NOPCHAP1 – NOP protein chaperone 1, Homo sapiens [Q8N5I9]

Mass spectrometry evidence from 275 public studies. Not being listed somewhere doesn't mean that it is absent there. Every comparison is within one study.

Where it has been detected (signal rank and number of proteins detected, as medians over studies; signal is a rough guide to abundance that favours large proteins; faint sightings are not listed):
- BLM cells | no. 1400 of 7700 (1 study)
- Merkel cell carcinoma xenograft tumor (Homo sapiens with Mus musculus) | no. 1700 of 11000 (1 study)
- SK-MEL-147 cells | no. 1700 of 8000 (1 study)
- NCI-H1975 cells | no. 1700 of 7900 (1 study)
- LPS141 cells | no. 1800 of 8200 (1 study)
- NCI-H2030 cells | no. 1800 of 7900 (1 study)
- RD cells | no. 1500 of 5100 (1 study)
- KM12C cells | no. 1900 of 6800 (1 study)
- BeWo b30 cells | no. 1600 of 4000 (1 study)
- lymphoma cell lines | no. 2600 of 9100 (1 study)
- embryoid bodies | no. 2400 of 7200 (1 study)
- A431 cells | no. 2500 of 8000 (2 studies, 1400 to 3600)
- GP2d cells | no. 2500 of 6200 (1 study)
- KM12SM cells | no. 2600 of 6700 (1 study)
- SW480 cells | no. 2900 of 7900 (5 studies, 2200 to 5800)
- SW620 cells | no. 2900 of 7300 (2 studies, 2300 to 3400)
- A1847 cells | no. 2200 of 4400 (1 study)
- SD-1 cells | no. 2600 of 5700 (1 study)
- KM12L4a cells | no. 2600 of 5600 (1 study)
- Flp-In 293 cells | no. 3100 of 7700 (1 study)
- SK-N-BE(2) cells | no. 3100 of 7600 (1 study)
- induced pluripotent stem cells | no. 3100 of 7800 (11 studies, middle half 2700 to 3900)
- SUM159PT cells | no. 2900 of 6400 (3 studies, 600 to 3800)
- RKO cells | no. 3100 of 7300 (3 studies, 2800 to 4800)
- SNU-C5 cells (Homo sapiens with Escherichia coli) | no. 3500 of 9100 (1 study)
- embryonic stem cells | no. 3300 of 8100 (4 studies, 2700 to 4100)
- 293T cells (Homo sapiens with Severe acute respiratory syndrome coronavirus 2) | no. 3300 of 7600 (1 study)
- SNU-C5 cells | no. 3400 of 8000 (1 study)
- ChiPS4 cells | no. 2400 of 3900 (1 study)
- 293T cells | no. 3300 of 7600 (1 study)
- A549-ACE2 cells | no. 2500 of 4300 (1 study)
- Flp-In T-REx 293 cells | no. 3500 of 8300 (1 study)
- HL-60 cells | no. 2900 of 5600 (2 studies, 2800 to 3000)
- LNCaP AI cells | no. 3200 of 6700 (1 study)
- prostate cancer cells | no. 3800 of 9600 (1 study)
- Caco-2 cells | no. 3300 of 7100 (2 studies, 1500 to 5100)
- KMS-34 cells | no. 2700 of 4700 (1 study)
- MDA-MB-231 cells | no. 3300 of 6700 (8 studies, middle half 2700 to 5600)
- Huh7 cells (Homo sapiens with Severe acute respiratory syndrome coronavirus 2) | no. 3100 of 5900 (2 studies, 2300 to 3800)
- HepG2 cells | no. 3700 of 8200 (3 studies, 3400 to 3800)
- MOLT-4 cells | no. 3100 of 5600 (2 studies, 3000 to 3100)
- cancer cell lines | no. 3400 of 6900 (2 studies, 2800 to 4000)
- OCI-Ly1 cells | no. 3700 of 7900 (1 study)
- MCF-7 cells | no. 3600 of 7400 (9 studies, middle half 2500 to 4200)
- K562 cells | no. 3500 of 7100 (11 studies, middle half 2900 to 3900)
- Ramos cells | no. 3400 of 6700 (2 studies, 2600 to 4300)
- A549 cells | no. 3800 of 7900 (9 studies, middle half 3200 to 4600)
- KG-1 cells | no. 3300 of 6000 (1 study)
- HEK293T cells | no. 3400 of 6400 (19 studies, middle half 2900 to 3700)
- neural progenitor cells | no. 3700 of 7500 (2 studies, 2400 to 5100)
- KG-1a cells | no. 3300 of 6000 (1 study)
- ovarian tumor | no. 4100 of 8900 (1 study)
- EBC-1 cells | no. 3600 of 7100 (1 study)
- SK-MEL-2 cells | no. 3500 of 6600 (1 study)
- NCI-H1568 cells | no. 3700 of 7200 (1 study)
- AML cells | no. 3300 of 5700 (1 study)
- QBI-293 cells | no. 3700 of 7000 (1 study)
- colon cancer cells | no. 3400 of 6100 (1 study)
- NB4 cells | no. 3400 of 6000 (1 study)
- DKFZ-BT40 cells | no. 3400 of 5600 (1 study)
- A549 cells (Homo sapiens with Simian adenovirus Y25 with Severe acute respiratory syndrome coronavirus 2) | no. 3600 of 6400 (1 study)
- Jurkat cells | no. 3700 of 6800 (11 studies, middle half 2700 to 4400)
- DKFZ-BT66 cells | no. 3400 of 5700 (1 study)
- 143B cells | no. 3000 of 4500 (1 study)
- HEK293 cells | no. 3800 of 7100 (24 studies, middle half 2800 to 4400)
- HCT116 cells | no. 4100 of 8100 (8 studies, middle half 3800 to 5300)
- T-ALL cells | no. 3900 of 7500 (1 study)
- SH-SY5Y cells | no. 4200 of 8400 (5 studies, 3500 to 4900)
- OVCAR-8 cells | no. 3700 of 6600 (1 study)
- telencephalic organoids | no. 3500 of 5900 (1 study)
- melanoma cells | no. 3900 of 7400 (1 study)
- PANC-1 cells | no. 3900 of 7200 (4 studies, 3800 to 4100)
- U2OS cells | no. 4100 of 7800 (2 studies, 3000 to 5100)
- stem cell-derived islets | no. 3200 of 4700 (1 study)
- JJN-3 cells | no. 4300 of 8400 (1 study)
- MM.1S cells | no. 3900 of 6900 (4 studies, 2700 to 4300)
- 1321N1 cells | no. 4900 of 11000 (1 study)
- MIA PaCa-2 cells | no. 3900 of 6800 (5 studies, 2700 to 4800)
- HaCaT cells (Homo sapiens with Human alphaherpesvirus 1) | no. 3600 of 5800 (1 study)
- OV81.2 cells | no. 4000 of 7200 (1 study)
- A2780 cells | no. 4100 of 7600 (2 studies, 3400 to 4800)
- stem cell-derived cerebral organoids | no. 3500 of 5600 (1 study)
- MV4-11 cells | no. 4100 of 7400 (1 study)
- iPSC-derived midbrain progenitor cells | no. 3900 of 6700 (1 study)
- iPSC-derived retinal pigment epithelium | no. 4100 of 7600 (1 study)
- SKOV3-IP1 cells | no. 3800 of 6300 (1 study)
- A549-ACE2 cells (Homo sapiens with Severe acute respiratory syndrome-related coronavirus) | no. 3300 of 4800 (1 study)
- iPSC-derived dopaminergic neurons | no. 4500 of 8800 (1 study)
- PC-3 cells | no. 4300 of 8300 (2 studies, 3200 to 5500)
- SET-2 cells | no. 3700 of 5900 (1 study)
- hESC-derived organoids | no. 4100 of 7200 (1 study)
- A549-ACE2 cells (Homo sapiens with Severe acute respiratory syndrome coronavirus 2) | no. 3300 of 4800 (1 study)
- leukemic stem/progenitor cells | no. 4300 of 7800 (1 study)
- Calu-3 cells | no. 4200 of 7400 (2 studies, 3600 to 4800)
- HEK293T cells (Homo sapiens with Severe acute respiratory syndrome coronavirus 2) | no. 3500 of 5200 (1 study)
- H1299 cells | no. 4200 of 7500 (2 studies, 3400 to 5000)
- Huh7 cells | no. 4600 of 9000 (4 studies, 3500 to 6100)
- OECM-1 cells | no. 4000 of 6700 (1 study)
- HaCaT cells | no. 4100 of 7100 (2 studies, 3900 to 4400)
- pluripotent stem cells | no. 3700 of 5600 (1 study)
- UT-7 cells | no. 3800 of 5900 (1 study)
- Kasumi-1 cells | no. 3600 of 5200 (2 studies, 3000 to 4100)
- HT-29 cells | no. 4200 of 7100 (2 studies, 3500 to 4800)
- A375 cells | no. 4400 of 8000 (4 studies, 2700 to 5100)
- HEK293 Flp-In cells | no. 4600 of 8400 (1 study)
- trophectoderm-like cells | no. 4700 of 8600 (1 study)
- skin organoid epidermis | no. 4200 of 7100 (1 study)
- MFM223 and MDA-MB-231 cells | no. 4200 of 6900 (1 study)
- EGI-1 cells | no. 3900 of 5800 (1 study)
- U1 cells (Homo sapiens with Human immunodeficiency virus 1) | no. 4100 of 6400 (1 study)
- HAP1 cells | no. 4400 of 7600 (5 studies, 2900 to 4600)
- MDA-MB-468 cells | no. 5300 of 11000 (1 study)
- U-937 cells | no. 4100 of 6400 (3 studies, 3500 to 4500)
- RC-K8 cells | no. 4500 of 7800 (1 study)
- LS180 cells | no. 5400 of 11000 (1 study)
- mobilized peripheral blood CD34+ cells | no. 4700 of 8300 (1 study)
- NCI-H929 cells | no. 4800 of 8500 (1 study)
- HMy2.C1R cells | no. 4600 of 7700 (1 study)
- cultured breast cell line | no. 4300 of 6900 (1 study)
- LS1034 cells | no. 4600 of 7900 (1 study)
- medulloblastoma | no. 4600 of 7700 (2 studies, 4400 to 4800)
- 22Rv1 cells | no. 4500 of 7300 (1 study)
- LNCaP cells | no. 4600 of 7800 (2 studies, 3900 to 5400)
- HT-1080 cells | no. 4800 of 8200 (3 studies, 2300 to 5300)
- DAOY cells | no. 4400 of 7000 (1 study)
- medulloblastoma tumor | no. 4800 of 8300 (1 study)
- foreskin fibroblasts | no. 4500 of 7200 (1 study)
- T-REx-293 cells | no. 5000 of 8900 (1 study)
- AsPC-1 cells | no. 4400 of 6700 (1 study)
- pancreatic cancer cells | no. 4500 of 7000 (2 studies, 3600 to 5400)
- KM12 cells | no. 4400 of 6700 (1 study)
- gastric cancer cell lines | no. 4700 of 7500 (1 study)
- H460 cells | no. 4500 of 6500 (1 study)
- fibroblasts (Homo sapiens with Human betaherpesvirus 5) | no. 4600 of 6900 (1 study)
- BE(2)-C cells | no. 4800 of 7400 (1 study)
- SW1463 cells | no. 5200 of 8600 (1 study)
- PSN1 cells | no. 5300 of 8900 (1 study)
- GSC456 glioblastoma stem cells | no. 4700 of 7000 (1 study)
- SW1990 cells | no. 4700 of 7000 (1 study)
- MEL202 R625G-DEG cells | no. 5100 of 7900 (1 study)
- THP-1 macrophages | no. 4800 of 7100 (1 study)
- Calu-3 cells (Homo sapiens with Severe acute respiratory syndrome coronavirus 2) | no. 5000 of 7400 (3 studies, 3600 to 5200)
- H441 cells | no. 5100 of 7700 (2 studies)
- SK-MEL-28 cells | no. 6100 of 11000 (1 study)
- Caco-2 cells (Homo sapiens with Severe acute respiratory syndrome coronavirus 2) | no. 5000 of 7400 (1 study)
- SU.86.86 cells | no. 5200 of 7900 (1 study)
- MEG-01 cells | no. 5100 of 7400 (1 study)
- Ewing sarcoma cells | no. 5100 of 7300 (1 study)
- A549 cells (Homo sapiens with Influenza A virus) | no. 5600 of 8800 (2 studies, 5000 to 6100)
- DLD-1 cells | no. 5700 of 9300 (2 studies, 5300 to 6200)
- SEM cells | no. 5400 of 8100 (1 study)
- iPSC-derived neural cells | no. 5600 of 8300 (1 study)
- iPSC-derived cardiomyocytes | no. 6500 of 11000 (1 study)
- glioblastoma cells | no. 5900 of 8700 (2 studies, 4700 to 7000)
- colorectal tumor | no. 6400 of 10000 (1 study)
- lung | no. 6100 of 8800 (1 study)

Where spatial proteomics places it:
- cytosol (UniProt gives nucleus) | HEK293 cells

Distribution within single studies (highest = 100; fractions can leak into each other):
- haematopoietic and lymphoid cancer cell lines 100, esophagus cancer cell lines 71, endometrium cancer cell lines 71, skin cancer cell lines 69, down to biliary tract cancer cell lines 24
- LCC2 cells 100, SK-BR-3 cells 79, HCC1937 cells 74, HCC1187 cells 74, down to HCC70 cells 57
- induced pluripotent stem cells 100, embryoid bodies 71, foreskin fibroblasts 28
- induced pluripotent stem cells 100, RKO cells 78, HT-29 cells 57
- embryonic stem cells 100, embryoid bodies 73, foreskin fibroblasts 57
- SD-1 cells 100, KG-1 cells 60, KG-1a cells 59, NB4 cells 54, down to MM6 cells 10
- HLE cells 100, HuH-6 cells 92, HepG2 cells 71, PH5CH hepatocytes 71, down to SNU-387 cells 6
- HLE cells 100, Huh-6 cells 92, HepG2 cells 71, PH5CH cells 70, down to SNU-387 cells 6
- fractions of HEK293T cells: REEP5-positive ER membrane vesicles 100, whole 43, microsomes 38

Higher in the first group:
- human A549 lung carcinoma cells (lysate) | actinomycin D + nutlin-3a vs untreated | 2.3x (n=3)
- primary B cells isolated from human peripheral blood and cultured | EBV infection (2 days) vs uninfected | 3.6x (n=3)
- primary B cells isolated from human peripheral blood and cultured | EBV infection (4 days) vs uninfected | 3.4x (n=3)
- primary B cells isolated from human peripheral blood and cultured | EBV infection (7 days) vs uninfected | 3.5x (n=3)
- primary B cells isolated from human peripheral blood and cultured | EBV infection (14 days) vs uninfected | 3.3x (n=3)
- primary B cells isolated from human peripheral blood and cultured | EBV infection (28 days) vs uninfected | 2.9x (n=3)
- human HCT116 colorectal cancer cells | BRG1 knockout after 8 months vs early time point | 1.4x (n=2)
- human HEK293 wild-type cells | hypoxia (1% O2, 1 week) vs normoxia (21% O2) | 1.7x (n=3)
- human induced pluripotent stem cells 201B7 vs human dermal fibroblasts HDF1388 in culture | iPSC 201B7 vs parental dermal fibroblasts | quantified only in iPSC (n=3)
- human induced pluripotent stem cells differentiated into keratinocytes in culture | passage 0 vs day 17 of differentiation | 1.6x (n=5)
- human iPSC-derived (KOLF2.1J) neurons differentiated for 21 days | H1N1 (MOI 5, 48 h) vs mock infection | 1.6x (n=3)
- IL-2 expanded human MAIT cells isolated from blood and cultured | stimulation (anti-CD3/CD28, IL-12, IL-18, 18 h) vs IL-2 only | 14x (n=4)
- human pancreatic ductal adenocarcinoma cells | sotorasib plus JWJ-01-306 vs sotorasib alone (5 days) | 2.5x (n=3)
- human PSN1 pancreatic cancer cells | JNJ-64619178 plus indisulam (96 h) vs DMSO | 1.5x (n=8)
- human SK-N-BE2 neuroblastoma cells | VZV infection (48 h) vs uninfected | 2x (n=12)
- human U251 glioblastoma cells under continuous temozolomide treatment | temozolomide for 3 days vs untreated | 1.6x (n=5)
- human U251 glioblastoma cells under continuous temozolomide treatment | temozolomide for 6 days vs untreated | 1.6x (n=5)
- human U251 glioblastoma cells under continuous temozolomide treatment | temozolomide for 21 days vs untreated | 1.9x (n=5)

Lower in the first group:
- human 22Rv1 prostate cancer cells | PeS-9 (4 µM, 48 h) vs DMSO vehicle | 1.9x (n=3)
- human A431 epidermoid carcinoma cells | gefitinib (48 h) vs untreated, both with control siRNA | 1.4x (n=3)
- human A431 epidermoid carcinoma cells | gefitinib (48 h) vs untreated, both with BCL6 siRNA | 1.4x (n=3)
- chromatin fraction of human BLaER1 cells | 24 h after induction vs uninduced, both DMSO vehicle | 1.8x (n=3)
- cultured human cells (FamC set) | Torin vs DMSO | 2x (n=4)
- embryoid bodies differentiated from human hi12 iPSCs vs human hi12 induced pluripotent stem cells | embryoid bodies vs iPSCs | 1.4x (n=3)
- embryoid bodies differentiated from human H9 embryonic stem cells vs human H9 embryonic stem cells | embryoid body differentiation vs undifferentiated stem cells | 1.4x (n=3)
- embryoid bodies differentiated from human HS980 embryonic stem cells vs human HS980 embryonic stem cells | embryoid body differentiation vs undifferentiated stem cells | 1.4x (n=3)
- human GSC456 glioblastoma stem cells | YRDC knockdown vs control knockdown, both in high threonine medium | 1.5x (n=4)
- human HCC827 lung adenocarcinoma cells | gefitinib-resistant HCC827/GR vs parental HCC827 | 2.1x (n=3)
- human HEK293 cells | MRPS27 knockout vs wild type | quantified only in wild-type (n=4)
- human HEK293 Flp-In T-REx cells | ATP5MG-tFT expression vs no fusion protein | 2.2x (n=4)
- human HEK293T cells | DMAC1 knockout vs wild type | quantified only in wild type (n=3)
- human HL-60 acute myeloid leukemia cells | venetoclax-azacitidine resistant subline vs parental | 1.8x (n=4)
- human HMC3 microglial cells | Torin2 (24 h) vs DMSO | 1.6x (n=3)
- human HT-1080 fibrosarcoma cells | RSL3 vs vehicle (DMSO) | 1.4x (n=3)
- induced hepatocytes differentiated from human iPSCs in culture vs human induced pluripotent stem cells | induced hepatocytes vs iPSCs, both control | quantified only in iPSC control (n=5)
- human hiPSC-derived Ngn2-induced neurons vs human hiPSCs | Ngn2-induced neurons (18 days) vs hiPSCs | 30x (n=2)
- H9 human embryonic stem cells differentiating into induced neurons by NGN2 induction | day 1 vs day 0 of neuronal differentiation | 1.4x (n=2)
- H9 human embryonic stem cells differentiating into induced neurons by NGN2 induction | day 2 vs day 0 of neuronal differentiation | 1.4x (n=2)
- H9 human embryonic stem cells differentiating into induced neurons by NGN2 induction | day 6 vs day 0 of neuronal differentiation | 1.6x (n=2)
- H9 human embryonic stem cells differentiating into induced neurons by NGN2 induction | day 8 vs day 0 of neuronal differentiation | 1.5x (n=2); this study has 2 more such comparisons
- human iPSC-derived cells carrying doxycycline-inducible NGN2, cultured feeder-free | day 7 of neuronal induction vs undifferentiated iPSCs | 2.4x (n=3)
- human iPSC-derived cells carrying doxycycline-inducible NGN2, cultured feeder-free | day 14 of neuronal induction vs undifferentiated iPSCs | 2.8x (n=3)
- human induced pluripotent stem cells differentiated into keratinocytes in culture | day 17 of differentiation vs day 0 | 6x (n=5)
- human KOLF2.1J iPSCs differentiated into neurons in culture | day 3 of neuronal differentiation vs undifferentiated iPSCs | 1.8x (n=5)
- human KOLF2.1J iPSCs differentiated into neurons in culture | day 7 of neuronal differentiation vs undifferentiated iPSCs | 8.7x (n=5)
- human KOLF2.1J iPSCs differentiated into neurons in culture | day 10 of neuronal differentiation vs undifferentiated iPSCs | 8.9x (n=5)
- human KOLF2.1J iPSCs differentiated into neurons in culture | day 14 of neuronal differentiation vs undifferentiated iPSCs | 8.8x (n=5); this study has 2 more such comparisons
- human Ff-I01 iPSCs differentiated into hepatocyte-like cells in 2D culture | day 4 of differentiation vs day 0 iPSCs | 2.2x (n=2)
- human Ff-I01 iPSCs differentiated into hepatocyte-like cells in 2D culture | day 7 of differentiation vs day 0 iPSCs | 3.3x (n=3)
- human Ff-I01 iPSCs differentiated into hepatocyte-like cells in 2D culture | day 9 of differentiation vs day 0 iPSCs | 4.9x (n=3)
- human Ff-I01 iPSCs differentiated into hepatocyte-like cells in 2D culture | day 11 of differentiation vs day 0 iPSCs | 5.5x (n=3); this study has 3 more such comparisons
- human K562 chronic myeloid leukemia cells and their imatinib-resistant derivative ImR | imatinib vs untreated in K562 | 1.7x (n=4)
- human LNCaP cells grown in charcoal-stripped serum medium | 10 nM R1881 vs ethanol vehicle | 2.2x (n=3)
- human LNCaP cells | compound T (48 h) vs DMSO | 2x (n=3)
- human LUHMES cells differentiated towards neurons in culture | day 15 of differentiation vs day 0, wild type | quantified only in WT day 0 (n=3)
- human MCF10A cells | TGF-β1 (10 days) vs untreated | 1.7x (n=2)
- human MCF7 breast cancer cells | long-term estrogen-deprived (LTED) vs parental, both serum-starved and unstimulated | 1.9x (n=3)
- human MCF7 breast cancer cells | long-term estrogen-deprived (LTED) cells in their own estrogen-free medium vs parental cells in normal medium | 2.2x (n=3)
- human MDA-MB-231 breast cancer cells | palbociclib (7 days) vs DMSO, in serum-containing medium | 2.4x (n=2)
- human MDA-MB-231 breast cancer cells | palbociclib (7 days) vs DMSO, serum-free medium for the last 24 h | 1.8x (n=3)
- human MM.1S multiple myeloma cells | YKL-06-102 (24 h) vs DMSO | 1.4x (n=2)
- human NCI-H660 cells | compound T (48 h) vs DMSO | 1.9x (n=3)
- human OCI-Ly8 diffuse large B cell lymphoma cells | DOT1L inhibitor plus EZH2 inhibitor vs DMSO | 1.5x (n=4)
- human PANC-1 pancreatic cancer cells | RMC-7977 (168 h) vs DMSO | 2.1x (n=3)
- human pancreatic ductal adenocarcinoma cells | sotorasib (5 days) vs DMSO | 2.9x (n=3)
- human PaTu-8988T pancreatic cancer cells | 5 uM brequinar (24 h) vs DMSO | 1.3x (n=3)
- human PC3 cells | compound T (48 h) vs DMSO | 2x (n=3)
- human ReNcell neural stem cells differentiated into neurons | day 3 vs day 0 of neuronal induction, 2D culture | 3.4x (n=2)
- human ReNcell neural stem cells differentiated into neurons | day 8 vs day 0 of neuronal induction, 2D culture | 2.4x (n=2)
- human ReNcell neural stem cells differentiated into neurons | day 18 vs day 0 of neuronal induction, 2D culture | 2.3x (n=2)
- human ReNcell neural stem cells differentiated into neurons | day 3 vs day 0 of neuronal induction, 3D culture | 1.8x (n=2); this study has 2 more such comparisons
- human RPE1 cells arrested in G1 with palbociclib | palbociclib alone (enlarged) vs palbociclib plus Torin1 for 6 days | 1.4x (n=3)
- human RPE1 cells arrested in G1 with palbociclib | enlarged cells vs contact-inhibited cells, both in palbociclib for 6 days | 1.7x (n=3)
- human SW1222 colorectal cancer cells | hypoxia vs normoxia, both at pH 6.4 | 4.4x (n=3)
- human SW1222 colorectal cancer cells | acidic pH 6.4 vs pH 7.4, both in hypoxia | 3.3x (n=3)
- human SW620 colorectal adenocarcinoma cells vs human SW480 colorectal adenocarcinoma cells | SW620 vs SW480 cells | 1.4x (n=3)
- PMA-differentiated human THP-1 macrophages | MVA infection (12 h) vs mock-infected (12 h) | 1.4x (n=2)
- PMA-differentiated human THP-1 macrophages | MVA infection with cytosine arabinoside (12 h) vs mock-infected (12 h) | 1.3x (n=2)
- human naive pluripotent stem cells differentiated in 2D culture toward trophectoderm | 2% DMSO vs N2B27 medium without DMSO | 2.2x
- human U1 promonocytic cells latently infected with HIV-1 | prostratin vs untreated | 1.4x (n=3)
- human U1 promonocytic cells latently infected with HIV-1 | DON vs untreated | 1.7x (n=3)
- human U1 promonocytic cells latently infected with HIV-1 | DON plus prostratin vs untreated | 1.6x (n=3)
- human U937 promonocytic cells | prostratin vs untreated | 1.5x (n=3)
- human U937 promonocytic cells | DON vs untreated | 1.6x (n=3)
- human U937 promonocytic cells | DON plus prostratin vs untreated | 1.7x (n=3)

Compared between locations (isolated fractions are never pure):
- Homo sapiens | fibroblasts vs iPSCs | 3.6x lower (n=3)
- Homo sapiens | foreskin fibroblasts vs H9 embryonic stem cells | 1.7x lower (n=3)
- Homo sapiens | foreskin fibroblasts vs HS980 embryonic stem cells | 1.6x lower (n=3)
- Homo sapiens | HT-29 cells vs iPSCs | 1.8x lower (n=3)
- human neural stem cells | nucleus vs cytosol | 1.5x lower (n=4)

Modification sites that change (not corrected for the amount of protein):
- S10 phosphorylation (Q8N5I9): human BL-2 Burkitt lymphoma cells | 30 min anti-IgM stimulation vs unstimulated, both with DMSO solvent | 1.5x lower (n=2)
- S15 phosphorylation (Q8N5I9): human PANC-1 pancreatic carcinoma cells | vvDD-IL2 vaccinia virus infection vs mock | 1.5x lower (n=4)
- S15 phosphorylation (Q8N5I9): human SW837 colorectal cancer cells | MRTX1257 (24 h) vs DMSO | 2x lower (n=4)
- S15 phosphorylation (Q8N5I9): human SW837 colorectal cancer cells | MRTX1257 (72 h) vs DMSO | 1.9x lower (n=4)
- S178 phosphorylation (Q8N5I9): human 5637 bladder cancer cells | hypoxia and glucose deprivation vs normoxia and glucose-replete | 2.7x lower (n=3)
- S178 phosphorylation (Q8N5I9): human BL-2 Burkitt lymphoma cells | 30 min anti-IgM stimulation vs unstimulated, both with DMSO solvent | 2.1x lower (n=2)
- S178 phosphorylation (Q8N5I9): human cardiac myocytes (HCM) in culture | 10% serum (10 min) vs untreated | 2.7x lower (n=4)
- S178 phosphorylation (Q8N5I9): human NCI-H358 lung cancer cells | MRTX1257 (24 h) vs DMSO | 1.6x lower (n=4)
- S178 phosphorylation (Q8N5I9): human HMEC-1 microvascular endothelial cells | calcium ionophore-derived EVs (30 min) vs PBS | 1.5x lower (n=3)
- S178 phosphorylation (Q8N5I9): human Jurkat T cells | activation for 15 min vs unstimulated | 1.7x lower (n=3)
- S178 phosphorylation (Q8N5I9): human MIA PaCa-2 pancreatic cancer cells | MRTX1257 (24 h) vs DMSO | 1.9x lower (n=4)
- S178 phosphorylation (Q8N5I9): human OVCAR5 ovarian cancer cells | cisplatin for 24 h vs untreated, V5 control cells | 2x lower (n=4)
- S178 phosphorylation (Q8N5I9): human OVCAR5 ovarian cancer cells | cisplatin for 24 h vs untreated, V5-CT45 cells | 2.1x lower (n=4)
- S178 phosphorylation (Q8N5I9): human PANC-1 pancreatic carcinoma cells | vvDD-IL2 vaccinia virus infection vs mock | 2.1x lower (n=4)
- S178 phosphorylation (Q8N5I9): human pancreatic ductal adenocarcinoma cells | copanlisib (24 h) vs vehicle control (24 h) | 2.7x lower (n=3)
- S178 phosphorylation (Q8N5I9): human pancreatic ductal adenocarcinoma cells | copanlisib plus subasumstat (24 h) vs vehicle control (24 h) | 2.6x lower (n=3)
- S178 phosphorylation (Q8N5I9): human RPE-1 retinal pigment epithelial cells | DYRK1A(WT)-SFB overexpression vs parental | 2.8x lower (n=4)
- S178 phosphorylation (Q8N5I9): human RPE-1 retinal pigment epithelial cells | kinase-dead DYRK1A(K188R)-SFB vs wild-type DYRK1A-SFB overexpression | 2.7x higher (n=4)
- S178 phosphorylation (Q8N5I9): human pluripotent stem cells differentiating into cerebral organoids | 4 days vs 0 min of differentiation | 1.7x lower (n=4)
- S178 phosphorylation (Q8N5I9): human pluripotent stem cells differentiating into cerebral organoids | 8 days vs 0 min of differentiation | 1.5x lower (n=4)
- S178 phosphorylation (Q8N5I9): human SW837 colorectal cancer cells | MRTX1257 (24 h) vs DMSO | 1.9x lower (n=4)
- S178 phosphorylation (Q8N5I9): human SW837 colorectal cancer cells | MRTX1257 (72 h) vs DMSO | 1.8x lower (n=4)
- S178 phosphorylation (Q8N5I9): human U2OS osteosarcoma cells | ionizing irradiation vs untreated, RNA-Bee lysis | 1.6x lower (n=3)
- S181 phosphorylation (Q8N5I9): human SW837 colorectal cancer cells | MRTX1257 (72 h) vs DMSO | 1.9x lower (n=4)
- S48 phosphorylation (Q8N5I9): human BL-2 Burkitt lymphoma cells | 30 min anti-IgM stimulation vs unstimulated, both with DMSO solvent | 2.4x lower (n=2)
- S48 phosphorylation (Q8N5I9): human pluripotent stem cells differentiating into cerebral organoids | 8 days vs 0 min of differentiation | 1.3x lower (n=4)
- S56 phosphorylation (Q8N5I9): human BL-2 Burkitt lymphoma cells | 30 min anti-IgM stimulation vs unstimulated, both with DMSO solvent | 2x higher (n=2)
- S66 phosphorylation (Q8N5I9): human pluripotent stem cells differentiating into cerebral organoids | 4 days vs 0 min of differentiation | 1.3x lower (n=4)